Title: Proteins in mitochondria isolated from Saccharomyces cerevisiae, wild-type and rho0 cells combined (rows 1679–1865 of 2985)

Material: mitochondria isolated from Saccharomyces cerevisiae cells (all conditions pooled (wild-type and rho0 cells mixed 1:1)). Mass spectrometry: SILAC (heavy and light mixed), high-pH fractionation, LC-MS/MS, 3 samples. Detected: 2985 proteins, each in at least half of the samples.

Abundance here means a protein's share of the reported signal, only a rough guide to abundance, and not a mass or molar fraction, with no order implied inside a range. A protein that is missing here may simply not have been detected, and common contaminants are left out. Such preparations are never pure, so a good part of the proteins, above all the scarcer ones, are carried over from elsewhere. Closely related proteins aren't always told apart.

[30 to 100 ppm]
APA1: usual location: cytoplasm and nucleus
APE4: usual location: cytoplasm and vacuole
ARP8: usual location: nucleus and cytoplasm
ASG1: usual location: nucleus
ASN1
ATP23: usual location: mitochondrion
CAP2: usual location: cytoplasm and cytoskeleton
CAX4: usual location: endoplasmic reticulum
CDC36: usual location: cytoplasm and nucleus
CLA4
CLC1: usual location: cytoplasmic vesicle membrane and membrane
COG8: usual location: Golgi
COQ2: usual location: mitochondrion
COT1: usual location: vacuole
DID2: usual location: endosome membrane and endomembrane system
EXO70: usual location: cytoplasmic vesicle and secretory vesicle
FAT1: usual location: lipid droplet and cell membrane
FLC3: usual location: endoplasmic reticulum
FMN1: usual location: microsome and mitochondrion
GCS1: usual location: cytoplasm and mitochondrion
GGA2: usual location: Golgi
GPI8: usual location: endoplasmic reticulum
GUK1
HIS4
HSP150: usual location: secreted and cell wall
IES1: usual location: nucleus
IRA2: usual location: cytoplasm
JIP5: usual location: nucleus and nucleolus
LSM7: usual location: nucleus and nucleolus
MCM5: usual location: nucleus
MEP2: usual location: cell membrane
MMR1: usual location: bud tip and bud neck
MRM1: usual location: mitochondrion
MRP21: usual location: mitochondrion
MRP8: usual location: cytoplasm
MRPL23: usual location: mitochondrion
MRPL27: usual location: mitochondrion
MSH1: usual location: mitochondrion
NDC80: usual location: nucleus and chromosome
NOP6: usual location: nucleus and nucleolus
PAF1: usual location: nucleus and nucleoplasm
PEX19: usual location: cytoplasm and peroxisome
PFF1: usual location: vacuole
PRD1: usual location: cytoplasm
PSP1: usual location: cytoplasm and mitochondrion
PSP2: usual location: cytoplasm and p-body
PUN1: usual location: cell membrane
REX4: usual location: nucleus
RFA1: usual location: nucleus
RFS1: usual location: cytoplasm and membrane raft
RGR1: usual location: nucleus
RIF1: usual location: nucleus and chromosome
RIO1: usual location: cytoplasm
RPN6
RPT1: usual location: cytoplasm and nucleus
RSC4: usual location: nucleus
SEC39: usual location: endoplasmic reticulum
SLT2
SMD3: usual location: cytoplasm and cytosol
SMY2: usual location: cytoplasm
SNC1: usual location: endomembrane system
SPA2: usual location: cell tip
SPC29: usual location: nucleus and cytoplasm
SPC97: usual location: nucleus and cytoplasm
SPE3
SUI3: usual location: cytoplasm and cytosol
SUM1: usual location: nucleus
TFC3: usual location: nucleus and mitochondrion
TOR2: usual location: cell membrane and vacuole
TPK2
VNX1: usual location: vacuole
VSB1: usual location: vacuole
YDL157C: usual location: mitochondrion
YGR250C
YOR022C: usual location: mitochondrion
YPT10: usual location: cell membrane and vesicle
ZIM17: usual location: mitochondrion

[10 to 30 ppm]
ADO1
ADR1: usual location: nucleus
AIM22
ALG3: usual location: endoplasmic reticulum
ARO8: usual location: cytoplasm
ASK10: usual location: cytoplasm
AVT1: usual location: vacuole
BIG1: usual location: endoplasmic reticulum
CAR2: usual location: cytoplasm
CBF1: usual location: nucleus and mitochondrion
CCM1: usual location: mitochondrion
CHL1: usual location: nucleus
COG2: usual location: Golgi
COG4: usual location: Golgi
COX16: usual location: mitochondrion
DTD1: usual location: cytoplasm
DUO1: usual location: nucleus and cytoplasm
ECM14: usual location: vacuole and secreted
ELP3: usual location: cytoplasm and nucleus
END3: usual location: cell membrane and endosome membrane
ESS1: usual location: cytoplasm and nucleus
EXO84: usual location: cytoplasmic vesicle and secretory vesicle
FAR11
FLC1: usual location: endoplasmic reticulum
GCN5: usual location: nucleus and cytoplasm
GFA1
GPI14: usual location: endoplasmic reticulum
GRX7
GSY2: usual location: cytoplasm and cytosol
GWT1: usual location: endoplasmic reticulum
HOM6
HRD1: usual location: endoplasmic reticulum
HRP1: usual location: cytoplasm and nucleus
INP51: usual location: cytoplasm and cytoskeleton
IXR1: usual location: nucleus
JEM1: usual location: endoplasmic reticulum and nucleus
JIP4
KIN1: usual location: cytoplasm and cell membrane
KOG1: usual location: cell membrane and vacuole
LAM1: usual location: mitochondrion and endoplasmic reticulum
LEO1: usual location: nucleus and nucleoplasm
LIP2: usual location: mitochondrion
MAP2: usual location: cytoplasm
MEC1: usual location: nucleus
MEH1: usual location: vacuole
MHP1: usual location: cytoplasm and cytoskeleton
MRD1: usual location: nucleus
MRPL49: usual location: mitochondrion
MRPL51: usual location: mitochondrion
MRPL6: usual location: mitochondrion
MRPL9: usual location: mitochondrion
MRPS12: usual location: mitochondrion
MSB1
MSS4: usual location: cell membrane
NTH1: usual location: cytoplasm
NUR1: usual location: nucleus
NUT1: usual location: nucleus
OCH1: usual location: endoplasmic reticulum and Golgi
OMA1: usual location: mitochondrion
PCF11: usual location: nucleus
PET8: usual location: mitochondrion
PEX17: usual location: peroxisome
PIG2
PRS2: usual location: cytoplasm
PTA1: usual location: nucleus
PUP2: usual location: cytoplasm and nucleus
PXP2: usual location: peroxisome and cytoplasm
QRI7: usual location: mitochondrion
RAD52: usual location: nucleus
RCM1: usual location: nucleus and nucleolus
RGI1: usual location: cell membrane
RPB11: usual location: nucleus
RPL22B: usual location: cytoplasm
RPM2: usual location: mitochondrion
RPT5: usual location: cytoplasm and nucleus
RPT6: usual location: cytoplasm and nucleus
RRP15: usual location: nucleus and nucleolus
RRP17: usual location: nucleus and nucleolus
RSM27: usual location: mitochondrion
RTC5: usual location: cytoplasm
SDS24: usual location: cytoplasm
SEN34: usual location: nucleus and endomembrane system
SEN54: usual location: nucleus and endomembrane system
SFT2: usual location: Golgi
SHO1: usual location: cell membrane and bud
SLG1: usual location: cell membrane
SLK19: usual location: chromosome and centromere
SNF1: usual location: cytoplasm and nucleus
SNX3: usual location: cytoplasm and Golgi
SNX4: usual location: cytoplasm and cytosol
SOV1: usual location: mitochondrion
SPC98: usual location: nucleus and cytoplasm
STU2: usual location: cytoplasm and cytoskeleton
TAF1: usual location: nucleus
TAF9: usual location: nucleus
TDA3: usual location: cytoplasm and late endosome
TES1: usual location: peroxisome
TKL1
TRP3
ULP1
VRG4/HVG1: usual location: Golgi and cytoplasmic vesicle membrane
YAP1802: usual location: bud and bud neck
YBL029C-A: usual location: cell membrane
YEL043W
YLR419W: usual location: cytoplasm
YMR310C: usual location: nucleus
YMR315W
YNK1: usual location: cytoplasm and mitochondrion
YOL107W: usual location: Golgi
YPR148C: usual location: cytoplasm